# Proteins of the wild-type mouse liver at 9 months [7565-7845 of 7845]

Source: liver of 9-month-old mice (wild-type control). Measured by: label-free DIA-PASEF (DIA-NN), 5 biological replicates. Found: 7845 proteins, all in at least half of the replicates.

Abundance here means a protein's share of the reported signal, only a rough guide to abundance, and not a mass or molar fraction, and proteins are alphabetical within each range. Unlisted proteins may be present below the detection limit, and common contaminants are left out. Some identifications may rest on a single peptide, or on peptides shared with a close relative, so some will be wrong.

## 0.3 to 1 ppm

| gene | protein |
| --- | --- |
| 1600012H06Rik | 1600012H06Rik protein |
| 1700025G04Rik | Proliferation-inducing protein 13 |
| 3110009E18Rik | RIKEN cDNA 3110009E18 gene |
| 5031439G07Rik | RIKEN cDNA 5031439G07 gene |
| A0A0A0UCD5 | Envelope protein |
| A0A978W7D0 | Anti-V3 immunglobulin heavy chain |
| Abl2 | Tyrosine-protein kinase ABL2 |
| Abtb3 | Ankyrin repeat- and BTB/POZ domain-containing protein 3 |
| Adcy3 | Adenylate cyclase type 3 |
| Albfm1 | Albumin superfamily member 1 |
| Aldoart1 | Fructose-bisphosphate aldolase |
| Ammecr1l | AMMECR1-like protein |
| Anapc10 | Anaphase-promoting complex subunit 10 |
| Ankrd13b | Uncharacterized protein |
| Ankrd52 | Serine/threonine-protein phosphatase 6 regulatory ankyrin repeat subunit C |
| Ano1 | Anoctamin-1 |
| Ap1s3 | AP-1 complex subunit sigma-3 |
| Ap3m2 | AP-3 complex subunit mu-2 |
| Ap4s1 | AP-4 complex subunit sigma-1 |
| Aqp11 | Aquaporin-11 |
| Arel1 | Apoptosis-resistant E3 ubiquitin protein ligase 1 |
| Arfrp1 | ADP-ribosylation factor-related protein 1 |
| Arhgap32 | Rho GTPase-activating protein 32 |
| Ark2n | Protein ARK2N |
| Arl2bp | ADP-ribosylation factor-like protein 2-binding protein |
| Asb8 | Ankyrin repeat and SOCS box protein 8 |
| Atf7 | Cyclic AMP-dependent transcription factor ATF-7 |
| Atrn | Attractin |
| B4galt7 | Beta-1,4-galactosyltransferase 7 |
| Bco1 | Beta,beta-carotene 15,15'-dioxygenase |
| Bhlhe40 | Class E basic helix-loop-helix protein 40 |
| Bltp1 | Bridge-like lipid transfer protein family member 1 |
| Bmal1 | Basic helix-loop-helix ARNT-like protein 1 |
| Brpf1 | Peregrin |
| C2cd5 | C2 domain-containing protein 5 |
| Cabin1 | Calcineurin-binding protein cabin-1 |
| Camkmt | Calmodulin-lysine N-methyltransferase |
| Castor1 | Cytosolic arginine sensor for mTORC1 subunit 1 |
| Cblc | E3 ubiquitin-protein ligase CBL-C |
| Ccdc174 | Coiled-coil domain-containing protein 174 |
| Ccdc88c | Protein Daple |
| Ccnt2 | Cyclin-T2 |
| Cdhr5 | Cadherin-related family member 5 |
| Cdkl5 | Cyclin-dependent kinase-like 5 |
| Cdr2l | Cerebellar degeneration-related protein 2-like |
| Cep68 | Centrosomal protein of 68 kDa |
| Cep97 | Centrosomal protein of 97 kDa |
| Chia | Acidic mammalian chitinase |
| Chlsn | Cholesin |
| Chst14 | Carbohydrate sulfotransferase 14 |
| Chtf8 | Chromosome transmission fidelity protein 8 homolog |
| Cobl | Protein cordon-bleu |
| Col11a2 | Collagen alpha-2(XI) chain |
| Cpsf4 | Cleavage and polyadenylation specificity factor subunit 4 |
| Crb3 | Protein crumbs homolog 3 |
| Cuedc1 | CUE domain-containing protein 1 |
| Dbndd2 | Dysbindin domain-containing protein 2 |
| Ddx59 | Probable ATP-dependent RNA helicase DDX59 |
| Dpcd | Protein DPCD |
| Dse | Dermatan-sulfate epimerase |
| Dus2 | tRNA-dihydrouridine(20) synthase [NAD(P)+]-like |
| Dvl3 | Segment polarity protein dishevelled homolog DVL-3 |
| Dynlt1 | Dynein light chain Tctex-type 1 |
| Eaf1 | ELL-associated factor 1 |
| Ear1 | Eosinophil cationic protein 1 |
| Edem2 | ER degradation-enhancing alpha-mannosidase-like protein 2 |
| Eif1a | Eukaryotic translation initiation factor 1A |
| Elovl3 | Very long chain fatty acid elongase 3 |
| Enah | Protein enabled homolog |
| Enpp2 | Autotaxin |
| Ercc1 | DNA excision repair protein ERCC-1 |
| Eri1 | 3'-5' exoribonuclease 1 |
| Erich1 | Glutamate rich 1 |
| Extl2 | Exostosin-like 2 |
| Fam76a | Protein FAM76A |
| Fbxw14 | F-box and WD-40 domain protein 14 |
| Fgd5 | Fgd5 protein |
| Gpr108 | Protein GPR108 |
| Grap2 | GRB2-related adaptor protein 2 |
| H2-DMa | H2-M alpha chain |
| Haus2 | HAUS augmin-like complex subunit 2 |
| Hdac7 | Histone deacetylase 7 |
| Hemk1 | MTRF1L release factor glutamine methyltransferase |
| Higd2a | HIG1 domain family member 2A |
| Hirip3 | HIRA-interacting protein 3 |
| Hmgn2 | Non-histone chromosomal protein HMG-17 |
| Hsd3b9 | Hydroxy-delta-5-steroid dehydrogenase, 3 beta- and steroid delta-isomerase 9 |
| Ift27 | Intraflagellar transport protein 27 homolog |
| Igh-VJ558 | Ig heavy chain V region 108A |
| Ighv1-26 | Immunoglobulin heavy variable 1-26 |
| Ighv1-82 | Immunoglobulin heavy variable 1-82 |
| Ighv5-16 | Immunoglobulin heavy variable 5-16 |
| Igkv3-10 | Immunoglobulin kappa variable 3-10 |
| Igkv4-63 | Immunoglobulin kappa variable 4-63 |
| Igkv8-27 | Immunoglobulin kappa chain variable 8-27 |
| Iglc3 | Ig lambda-3 chain C region |
| Il18bp | Interleukin-18-binding protein |
| Il1rn | Interleukin-1 receptor antagonist protein |
| Inafm2 | InaF motif containing 2 |
| Ing1 | Inhibitor of growth protein 1 |
| Ino80b | INO80 complex subunit B |
| Ino80c | INO80 complex subunit C |
| Ints15 | Integrator complex subunit 15 |
| Kbtbd7 | Kelch repeat and BTB (POZ) domain containing 7 |
| Kctd10 | BTB/POZ domain-containing adapter for CUL3-mediated RhoA degradation protein 3 |
| Kdm1b | Lysine-specific histone demethylase 1B |
| Kifc3 | Kinesin-like protein KIFC3 |
| Klhdc10 | Kelch domain-containing protein 10 |
| Lacc1 | Purine nucleoside phosphorylase LACC1 |
| Lbp | Lipopolysaccharide-binding protein |
| Lin54 | Protein lin-54 homolog |
| Lmbrd2 | G-protein coupled receptor-associated protein LMBRD2 |
| Lpin3 | Phosphatidate phosphatase LPIN3 |
| Lrrc58 | Leucine-rich repeat-containing protein 58 |
| Lsm10 | U7 snRNA-associated Sm-like protein LSm10 |
| Lsm5 | LSM5 homolog, U6 small nuclear RNA and mRNA degradation associated |
| Macir | Macrophage immunometabolism regulator |
| Mafb | Transcription factor MafB |
| Mafg | Transcription factor MafG |
| Maged2 | Melanoma-associated antigen D1 |
| Map2 | Microtubule-associated protein 2 |
| Map2k5 | Dual specificity mitogen-activated protein kinase kinase 5 |
| Mapkbp1 | Mitogen-activated protein kinase-binding protein 1 |
| Marveld2 | MARVEL domain-containing protein 2 |
| Mdga1 | MAM domain-containing glycosylphosphatidylinositol anchor protein 1 |
| Med13 | Mediator of RNA polymerase II transcription subunit 13 |
| Med19 | Mediator of RNA polymerase II transcription subunit 19 |
| Med21 | Mediator of RNA polymerase II transcription subunit 21 |
| Mier3 | Mesoderm induction early response protein 3 |
| Mospd1 | Motile sperm domain-containing protein 1 |
| Mrtfa | Myocardin-related transcription factor A |
| Myct1 | Myc target protein 1 |
| Ncapd3 | Condensin-2 complex subunit D3 |
| Nemp1 | Nuclear envelope integral membrane protein 1 |
| Nova2 | RNA-binding protein Nova-2 |
| Nr2c1 | Nuclear receptor subfamily 2 group C member 1 |
| Nrxn1 | Neurexin-1 |
| Ntm | Neurotrimin |
| Nudt18 | 8-oxo-dGDP phosphatase NUDT18 |
| Nudt22 | Uridine diphosphate glucose pyrophosphatase NUDT22 |
| Oasl2 | 2'-5'-oligoadenylate synthase-like protein 2 |
| Olfr705 | Olfactory receptor Olfr705 |
| Pacc1 | Proton-activated chloride channel |
| Paip2 | Polyadenylate-binding protein-interacting protein 2 |
| Paqr7 | Membrane progestin receptor alpha |
| Pard3b | Partitioning defective 3 homolog B |
| Pcp4l1 | Purkinje cell protein 4-like protein 1 |
| Pde4d | 3',5'-cyclic-AMP phosphodiesterase 4D |
| Pgk2 | Phosphoglycerate kinase 2 |
| Phf11 | PHD finger protein 11 |
| Pias1 | E3 SUMO-protein ligase PIAS1 |
| Pirb | Paired immunoglobulin-like receptor B |
| Pknox1 | Homeobox protein PKNOX1 |
| Pld2 | Phospholipase D2 |
| Polr3d | DNA-directed RNA polymerase III subunit RPC4 |
| Pomt2 | Protein O-mannosyl-transferase 2 |
| Pou2f1 | POU domain, class 2, transcription factor 1 |
| Ppp1r9a | Protein phosphatase 1, regulatory subunit 9A |
| Prdm2 | PR domain zinc finger protein 2 |
| Psenen | Gamma-secretase subunit PEN-2 |
| Pygo2 | Pygopus 2 |
| Q7M084 | Kininogen, LMW |
| Q8K039 | Uncharacterized protein KIAA1143 homolog |
| Q9CWS5 | Globin domain-containing protein |
| Q9CWU4 | UPF0690 protein C1orf52 homolog |
| Rab2b | Ras-related protein Rab-2B |
| Rasa2 | Ras GTPase-activating protein 2 |
| Rbm12b1 | RNA-binding protein 12B-A |
| Rbm4 | RNA-binding protein 4 |
| Rbm43 | RNA-binding protein 43 |
| Rbm45 | RNA-binding protein 45 |
| Rbms2 | RNA-binding motif, single-stranded-interacting protein 2 |
| Recql5 | ATP-dependent DNA helicase Q5 |
| Rell1 | RELT-like protein 1 |
| Rlim | E3 ubiquitin-protein ligase RLIM |
| Rnf10 | E3 ubiquitin-protein ligase RNF10 |
| Rnf216 | E3 ubiquitin-protein ligase RNF216 |
| Rnf4 | E3 ubiquitin-protein ligase RNF4 |
| Rsbn1l | Round spermatid basic protein 1-like |
| Rsc1a1 | Regulatory solute carrier protein family 1 member 1 |
| Rsrc1 | Serine/Arginine-related protein 53 |
| Rtp3 | Receptor-transporting protein 3 |
| Rubcn | Run domain Beclin-1-interacting and cysteine-rich domain-containing protein |
| Rusc1 | AP-4 complex accessory subunit RUSC1 |
| Samd4a | Protein Smaug homolog 1 |
| Samd4b | Protein Smaug homolog 2 |
| Scnm1 | Sodium channel modifier 1 |
| Senp8 | Sentrin-specific protease 8 |
| Sergef | Secretion-regulating guanine nucleotide exchange factor |
| Ski | Ski oncogene |
| Slc22a4 | Solute carrier family 22 member 4 |
| Slc25a28 | Mitoferrin-2 |
| Slc25a30 | Kidney mitochondrial carrier protein 1 |
| Slc25a39 | Mitochondrial glutathione transporter SLC25A39 |
| Slc26a6 | Solute carrier family 26 member 6 |
| Slc2a6 | Solute carrier family 2, facilitated glucose transporter member 6 |
| Slc2a8 | Solute carrier family 2, facilitated glucose transporter member 8 |
| Slc36a1 | Proton-coupled amino acid transporter 1 |
| Snap91 | Clathrin coat assembly protein AP180 |
| Sppl2b | Signal peptide peptidase-like 2B |
| Spry4 | Protein sprouty homolog 4 |
| Ston1 | Stonin-1 |
| Taf11 | Transcription initiation factor TFIID subunit 11 |
| Taok2 | Serine/threonine-protein kinase TAO2 |
| Tbc1d14 | TBC1 domain family member 14 |
| Tbc1d25 | TBC1 domain family member 25 |
| Tbc1d8 | TBC1 domain family member 8 |
| Tdrd6 | Tudor domain-containing protein 6 |
| Tepsin | AP-4 complex accessory subunit Tepsin |
| Tgs1 | Trimethylguanosine synthase |
| Tiam1 | Rho guanine nucleotide exchange factor TIAM1 |
| Tjap1 | Tight junction-associated protein 1 |
| Tmem106a | Transmembrane protein 106A |
| Tmem150a | Transmembrane protein 150A |
| Tmem161b | Transmembrane protein 161B |
| Tmem165 | Putative divalent cation/proton antiporter TMEM165 |
| Tmem175 | Endosomal/lysosomal proton channel TMEM175 |
| Tmem219 | Insulin-like growth factor-binding protein 3 receptor |
| Tmem234 | Transmembrane protein 234 |
| Tmem50a | Transmembrane protein 50A |
| Tmem9 | Proton-transporting V-type ATPase complex assembly regulator TMEM9 |
| Tmem9b | Transmembrane protein 9B |
| Tmub2 | Transmembrane and ubiquitin-like domain-containing protein 2 |
| Tp53 | Cellular tumor antigen p53 |
| Tsku | Tsukushi |
| Tspan8 | Tetraspanin-8 |
| Tubal3 | Tubulin alpha chain-like 3 |
| Tubb4a | Tubulin beta-4A chain |
| Ube2q2 | Ubiquitin-conjugating enzyme E2 Q2 |
| Ube2v1 | Ubiquitin-conjugating enzyme E2 variant 1 |
| Umad1 | UMAP1-MVP12 associated (UMA) domain containing 1 |
| Usf1 | Upstream stimulatory factor 1 |
| Wdr53 | WD repeat-containing protein 53 |
| Xaf1 | XIAP-associated factor 1 |
| Xxylt1 | Xyloside xylosyltransferase 1 |
| Zcchc17 | Zinc finger CCHC domain-containing protein 17 |
| Zcrb1 | Zinc finger CCHC-type and RNA-binding motif-containing protein 1 |
| Zdhhc21 | Palmitoyltransferase ZDHHC21 |
| Zfp292 | Zinc finger protein 292 |
| Zfp646 | Zinc finger protein 646 |
| Zfp91 | E3 ubiquitin-protein ligase ZFP91 |
| Znf22 | Zinc finger protein 22 |
| Znf280c | Zinc finger protein 280C |
| Znf787 | Zinc finger protein 787 |

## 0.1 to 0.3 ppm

| symbol | protein |
| --- | --- |
| 2410002F23Rik | RIKEN cDNA 2410002F23 gene |
| Aar2 | Protein AAR2 homolog |
| Agap1 | Arf-GAP with GTPase, ANK repeat and PH domain-containing protein 1 |
| Apbb2 | Amyloid beta precursor protein binding family B member 2 |
| Armc5 | Armadillo repeat-containing protein 5 |
| Bcorl1 | BCL-6 corepressor-like protein 1 |
| Cd72 | B-cell differentiation antigen CD72 |
| Cfhr2 | Complement factor H-related 2 |
| Clk4 | Dual specificity protein kinase CLK4 |
| Comp | Cartilage oligomeric matrix protein |
| Drosha | Ribonuclease 3 |
| Ercc5 | DNA excision repair protein ERCC-5 |
| Fnip2 | Folliculin-interacting protein 2 |
| Gata4 | Transcription factor GATA-4 |
| Gkap1 | G kinase-anchoring protein 1 |
| Gtdc1 | tRNA-queuosine alpha-mannosyltransferase |
| Ighv7-4 | Immunoglobulin heavy variable 7-4 |
| Kdm4b | Lysine-specific demethylase 4B |
| Leprot | Leptin receptor gene-related protein |
| Mbtd1 | MBT domain-containing protein 1 |
| Mtss2 | Protein MTSS 2 |
| N4bp2l1 | NEDD4-binding protein 2-like 1 |
| Nhej1 | Non-homologous end-joining factor 1 |
| Phc3 | Polyhomeotic-like protein 3 |
| Plpp2 | Phospholipid phosphatase 2 |
| Pole4 | DNA polymerase epsilon subunit 4 |
| Ppp1r13b | Apoptosis-stimulating of p53 protein 1 |
| Rbis | Ribosomal biogenesis factor |
| Rnf169 | E3 ubiquitin-protein ligase RNF169 |
| Sipa1l3 | Signal-induced proliferation-associated 1-like protein 3 |
| Snx20 | Sorting nexin-20 |
| Tfpt | TCF3 fusion partner homolog |
| Trim30d | Tripartite motif-containing 30D |
| Zkscan3 | Zinc finger protein with KRAB and SCAN domains 3 |
| Zmat3 | Zinc finger matrin-type protein 3 |

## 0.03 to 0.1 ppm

| symbol | name |
| --- | --- |
| Asb3 | Ankyrin repeat and SOCS box protein 3 |
| Znf740 | Zinc finger protein 740 |